== Homo sapiens RTN4IP1 NAD(P)H oxidoreductase RTN4IP1, mitochondrial (entries 1 to 200 of 400) ==

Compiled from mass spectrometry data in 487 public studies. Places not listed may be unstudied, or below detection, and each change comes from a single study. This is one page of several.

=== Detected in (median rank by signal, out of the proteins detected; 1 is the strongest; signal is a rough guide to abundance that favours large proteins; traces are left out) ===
- right atrium | no. 950 of 5200 (2 studies, 930 to 960)
- left atrium | no. 1000 of 5300 (1 study)
- interventricular septum | no. 1100 of 5400 (1 study)
- heart left ventricle | no. 1100 of 4300 (4 studies, 980 to 1100)
- imBMEP-A cells | no. 1000 of 3500 (1 study)
- type 1 skeletal muscle fibers | no. 760 of 1900 (1 study)
- right ventricle myocardium | no. 920 of 2600 (1 study)
- occipital artery | no. 1200 of 4200 (1 study)
- 2-cell embryo | no. 1500 of 6100 (1 study)
- heart | no. 1200 of 4200 (3 studies, 860 to 1600)
- germinal vesicle oocytes | no. 1500 of 6000 (1 study)
- T-REx-293 cells | no. 1900 of 8900 (1 study)
- left ventricle | no. 1500 of 5000 (5 studies, 780 to 2500)
- VL-17A cells | no. 1600 of 6100 (1 study)
- skeletal muscle fibers | no. 1000 of 2200 (5 studies, 710 to 1600)
- type 2 skeletal muscle fibers | no. 980 of 1900 (1 study)
- thoracic aorta | no. 1900 of 6800 (1 study)
- iPSC-derived astrocytes | no. 1900 of 6800 (3 studies, 860 to 4300)
- proximal tubular epithelial cells | no. 1800 of 6400 (1 study)
- oocytes | no. 1000 of 1900 (1 study)
- D283 Med cells | no. 2300 of 9600 (1 study)
- kidney tubulointerstitium | no. 2100 of 6800 (1 study)
- embryoid bodies | no. 2500 of 9500 (1 study)
- left ventricle myocardium | no. 1400 of 2700 (2 studies, 840 to 1900)
- BT-20 cells | no. 2100 of 6000 (2 studies, 1800 to 2400)
- blastocyst | no. 2000 of 5800 (1 study)
- prefrontal cortex | no. 2500 of 8500 (1 study)
- iPSC-derived cardiomyocytes | no. 2100 of 6000 (3 studies, 2100 to 4600)
- skeletal muscle | no. 1400 of 2700 (11 studies, middle half 1000 to 1500)
- temporal artery | no. 1800 of 4200 (1 study)
- Ramos cells | no. 2100 of 5500 (4 studies, 1400 to 2600)
- soleus muscle | no. 1900 of 4700 (2 studies, 1300 to 2500)
- muscle-tendon tissue | no. 1600 of 3000 (1 study)
- left atrial appendage | no. 1400 of 2200 (1 study)
- MFM223 and MDA-MB-231 cells | no. 2500 of 6900 (1 study)
- kidney cortex | no. 2400 of 6200 (1 study)
- SW1710 cells | no. 1500 of 2500 (1 study)
- Caco-2 cells | no. 2300 of 5900 (2 studies, 1900 to 2800)
- SU.86.86 cells | no. 2700 of 7900 (1 study)
- Huh7 cells | no. 2600 of 7400 (9 studies, middle half 2100 to 3600)
- Huh7 cells (Homo sapiens with Severe acute respiratory syndrome coronavirus 2) | no. 2700 of 7600 (1 study)
- myocardium | no. 1600 of 2800 (1 study)
- Huh7 cells (Homo sapiens with MERS coronavirus) | no. 2600 of 6900 (1 study)
- SK-MEL-28 cells | no. 3200 of 11000 (1 study)
- frontal cortex | no. 2300 of 5500 (2 studies, 1800 to 2800)
- mammary xenograft tumor (Homo sapiens with Mus musculus) | no. 2800 of 8100 (1 study)
- kidney | no. 2100 of 4500 (3 studies, 2000 to 2700)
- liver spheroids | no. 2400 of 5900 (1 study)
- AMO-1 cells | no. 2300 of 5300 (1 study)
- cultured adipocytes | no. 2500 of 6000 (1 study)
- right atrial appendage | no. 2000 of 3900 (1 study)
- HepaRG cells | no. 1600 of 2400 (1 study)
- AML cells | no. 2500 of 6200 (2 studies, 1800 to 3200)
- N/TERT-1 keratinocytes | no. 2700 of 6900 (1 study)
- HMy2.C1R cells | no. 2900 of 7700 (1 study)
- Flp-In T-REx 293 cells | no. 3000 of 8300 (1 study)
- white matter | no. 2700 of 6900 (1 study)
- HCC1937 cells | no. 2100 of 4100 (1 study)
- diffuse intrinsic pontine glioma cells | no. 2000 of 3800 (1 study)
- SW1463 cells | no. 3100 of 8600 (1 study)
- monocyte-derived macrophages | no. 2700 of 6300 (2 studies, 1700 to 3600)
- WM239A cells | no. 2900 of 7200 (1 study)
- HBLAK cells | no. 1700 of 2400 (1 study)
- KM12C cells | no. 2800 of 6800 (1 study)
- 143B cells | no. 2300 of 4500 (1 study)
- PEO1 cells | no. 2700 of 6300 (1 study)
- PANC-1 cells | no. 3100 of 7800 (3 studies, 3000 to 4300)
- THP-1 macrophages (Homo sapiens with Vaccinia virus) | no. 2900 of 7200 (1 study)
- Calu-3 cells (Homo sapiens with Severe acute respiratory syndrome coronavirus 2) | no. 3000 of 7400 (3 studies, 2400 to 4200)
- primary hepatocytes | no. 2600 of 5400 (2 studies, 2200 to 3000)
- KM12L4a cells | no. 2600 of 5600 (1 study)
- iPSC-derived macrophages | no. 3000 of 7200 (2 studies, 2700 to 3300)
- synovial fibroblasts | no. 2700 of 6000 (1 study)
- LS180 cells | no. 3700 of 11000 (1 study)
- KM12 cells | no. 2300 of 4300 (1 study)
- hepatocyte spheroids | no. 2000 of 3200 (1 study)
- hepatocytes | no. 2500 of 4800 (2 studies, 2000 to 3000)
- 1321N1 cells | no. 3700 of 11000 (1 study)
- GSC456 glioblastoma stem cells | no. 3000 of 7000 (1 study)
- OCI-Ly1 cells | no. 3200 of 7900 (1 study)
- valve interstitial cells | no. 3100 of 7600 (1 study)
- MIA PaCa-2 cells | no. 2800 of 6100 (7 studies, 2200 to 3900)
- A549 cells (Homo sapiens with Influenza A virus) | no. 3400 of 8600 (3 studies, 1100 to 3500)
- lung tumor | no. 3000 of 6800 (2 studies, 2300 to 3700)
- Calu-3 cells | no. 3100 of 7400 (2 studies, 2100 to 4100)
- subcutaneous adipose tissue | no. 2300 of 3900 (1 study)
- Huh7 cells (Homo sapiens with SARS coronavirus) | no. 3000 of 6500 (1 study)
- 293T cells (Homo sapiens with Severe acute respiratory syndrome coronavirus 2) | no. 3200 of 7600 (1 study)
- 293T cells | no. 3200 of 7600 (1 study)
- TEX cells | no. 3100 of 6800 (1 study)
- mobilized peripheral blood CD34+ cells | no. 3400 of 8300 (1 study)
- MDA-MB-468 cells | no. 3100 of 6700 (3 studies, 2500 to 3900)
- 22Rv1 cells | no. 3100 of 6700 (3 studies, 3000 to 3100)
- colon goblet cells | no. 3100 of 6800 (1 study)
- cardiac organoids | no. 2700 of 5200 (2 studies, 2400 to 3000)
- choroid plexus organoids | no. 3000 of 6300 (1 study)
- NCI-H929 cells | no. 3500 of 8500 (1 study)
- OV231 cells | no. 3200 of 7200 (1 study)
- NALM-6 cells | no. 3400 of 8100 (1 study)
- A431 cells | no. 3400 of 8000 (2 studies, 2700 to 4100)
- rectal cancer | no. 2400 of 4000 (1 study)
- KYSE-270 cells | no. 3500 of 8300 (1 study)
- iPSC-derived midbrain dopaminergic neurons | no. 3200 of 6800 (2 studies, 2100 to 4300)
- HepG2 cells | no. 3400 of 7800 (12 studies, middle half 3100 to 3800)
- RKO cells | no. 3200 of 7000 (3 studies, 2700 to 3500)
- esophagus | no. 3000 of 5900 (2 studies, 2700 to 3200)
- induced hepatocytes | no. 3000 of 5900 (1 study)
- Purkinje cells | no. 2300 of 3400 (1 study)
- pancreatic cancer cells | no. 3000 of 5900 (2 studies, 2700 to 3300)
- prostate cancer cells | no. 3800 of 9600 (1 study)
- KM12SM cells | no. 3200 of 6700 (1 study)
- BE(2)-C cells | no. 3400 of 7400 (1 study)
- K562 cells | no. 3200 of 6500 (18 studies, middle half 2700 to 3800)
- cerebral cortex | no. 3000 of 5600 (3 studies, 2400 to 3800)
- liver | no. 2800 of 5000 (12 studies, middle half 2600 to 3200)
- Caco-2 cells (Homo sapiens with Severe acute respiratory syndrome coronavirus 2) | no. 2800 of 4900 (3 studies, 1900 to 3100)
- SCC-25 cells | no. 2300 of 3300 (1 study)
- induced neurons | no. 3700 of 8700 (2 studies, 3700 to 3800)
- TT cells | no. 3600 of 8100 (1 study)
- C3A cells | no. 2400 of 3400 (1 study)
- Ewing sarcoma cells | no. 3400 of 7300 (1 study)
- leukemic stem/progenitor cells | no. 3600 of 7800 (1 study)
- NCI-H660 cells | no. 3900 of 9500 (1 study)
- stem cell-derived cerebral organoids | no. 3000 of 5600 (1 study)
- A549-hACE2 cells | no. 3300 of 6700 (1 study)
- MEL202 R625G-DEG cells | no. 3600 of 7900 (1 study)
- bone marrow mesenchymal stromal cells | no. 3100 of 5800 (1 study)
- MCF7 and T47D cells | no. 3500 of 7400 (1 study)
- A549-hACE2 cells (Homo sapiens with Severe acute respiratory syndrome coronavirus 2) | no. 3400 of 6700 (1 study)
- LNCaP cells | no. 3300 of 6300 (4 studies, 1900 to 4000)
- bladder cancer cell lines | no. 2900 of 4900 (1 study)
- MAST109 cells | no. 3900 of 8700 (1 study)
- OVCAR-3 cells | no. 3900 of 8700 (2 studies, 2700 to 5000)
- SKOV3-IP1 cells | no. 3300 of 6300 (1 study)
- MCF10A cells | no. 3600 of 7300 (4 studies, 2900 to 4300)
- BT-474 cells | no. 3200 of 5800 (4 studies, 1700 to 3500)
- patient-derived tumoroids | no. 3400 of 6600 (1 study)
- ovarian clear cell carcinoma cells | no. 3300 of 6100 (1 study)
- jejunal enterocytes | no. 3300 of 6200 (1 study)
- MDA-MB-231 cells | no. 3600 of 7100 (8 studies, middle half 3000 to 3900)
- Mast97 cells | no. 3900 of 8700 (1 study)
- Hs 578T cells | no. 3200 of 5800 (1 study)
- RC-K8 cells | no. 3700 of 7800 (1 study)
- GP2d cells | no. 3300 of 6200 (1 study)
- SNU-C5 cells (Homo sapiens with Escherichia coli) | no. 4000 of 9100 (1 study)
- A673 cells | no. 3400 of 6300 (1 study)
- cancer cell lines | no. 3500 of 6900 (2 studies, 2500 to 4600)
- gastric cancer cell lines | no. 3700 of 7500 (1 study)
- peripheral blood leukocytes | no. 2700 of 4100 (1 study)
- iPSC-derived microglia | no. 3500 of 6700 (2 studies, 2900 to 4100)
- hippocampus | no. 2900 of 4700 (2 studies, 2200 to 3700)
- SNU-C5 cells | no. 3800 of 8000 (1 study)
- HAP1 cells | no. 3600 of 7000 (8 studies, middle half 3100 to 4200)
- peripheral blood mononuclear cells | no. 3300 of 6100 (4 studies, 2900 to 4500)
- liver metastasis | no. 3600 of 7000 (1 study)
- PC-3 cells | no. 3900 of 8300 (2 studies, 1900 to 5900)
- LGG275 astrocytoma cells | no. 3100 of 5300 (1 study)
- skin tumor | no. 3500 of 6500 (1 study)
- cultured breast cell line | no. 3600 of 6900 (1 study)
- cerebral organoids | no. 3200 of 5400 (2 studies, 2900 to 3400)
- SW620 cells | no. 3700 of 7300 (2 studies, 3400 to 4000)
- breast tumor | no. 3500 of 6700 (1 study)
- U2OS cells | no. 3800 of 7600 (7 studies, 2500 to 4900)
- CD34+ hematopoietic stem/progenitor cells | no. 3600 of 7000 (1 study)
- colorectal cancer organoids | no. 3400 of 6200 (1 study)
- cervical squamous cell carcinoma cells | no. 3500 of 6300 (1 study)
- THP-1 macrophages | no. 3200 of 5500 (3 studies, 3200 to 3900)
- iPSC-derived dopaminergic neurons | no. 4100 of 8800 (1 study)
- U-87 MG cells | no. 3900 of 7900 (2 studies, 3000 to 4700)
- KCNR cells | no. 4100 of 8700 (1 study)
- A549 cells | no. 3600 of 6900 (19 studies, middle half 3000 to 4000)
- transplanted colon organoids | no. 3000 of 4700 (1 study)
- T47D cells | no. 3400 of 5800 (2 studies, 1900 to 4800)
- HEK293 Flp-In cells | no. 4000 of 8400 (1 study)
- pericytes | no. 3600 of 6500 (1 study)
- SCaBER cells | no. 3200 of 5400 (1 study)
- induced pluripotent stem cells | no. 3900 of 7700 (11 studies, middle half 3600 to 4000)
- BT-549 cells | no. 3500 of 6100 (2 studies, 2600 to 4300)
- NCI-H1568 cells | no. 3800 of 7200 (1 study)
- RPMI-8226 cells | no. 3500 of 6200 (2 studies, 2900 to 4100)
- MM.1S cells | no. 3700 of 7100 (2 studies, 3200 to 4300)
- JJN-3 cells | no. 4100 of 8400 (1 study)
- MCF-7 cells | no. 3800 of 7300 (14 studies, middle half 2800 to 4400)
- lymphoma cell lines | no. 4300 of 9100 (1 study)
- endothelial colony forming cells | no. 4100 of 8300 (1 study)
- MEG-01 cells | no. 3900 of 7300 (2 studies, 2800 to 4900)
- A549 cells (Homo sapiens with Human adenovirus C serotype 5) | no. 3400 of 5600 (1 study)
- A549-ACE2 cells | no. 3500 of 6000 (2 studies, 3200 to 3800)
- A549-ACE2 cells (Homo sapiens with Severe acute respiratory syndrome coronavirus 2) | no. 3500 of 6000 (2 studies, 3200 to 3900)
- HaCaT cells | no. 3800 of 7100 (4 studies, 2300 to 5400)
- iPSC-derived neurons | no. 3900 of 7500 (4 studies, 2600 to 5200)
- fibroblasts (Homo sapiens with Human betaherpesvirus 5) | no. 3800 of 6900 (1 study)
- DLD-1 cells | no. 4300 of 8900 (3 studies, 2500 to 5400)
- SaOS-2 cells | no. 3400 of 5400 (2 studies, 2300 to 4400)
- iPSC-derived neuronal cells | no. 4000 of 7600 (1 study)
- H441 cells | no. 4000 of 7600 (1 study)
- Ishikawa cells | no. 3800 of 6800 (1 study)
- vertebra bone marrow | no. 3400 of 5400 (1 study)
- HFFF-TERT fibroblasts (Homo sapiens with Human betaherpesvirus 5) | no. 4100 of 7800 (1 study)
- A2780 cells | no. 4000 of 7600 (2 studies, 3400 to 4700)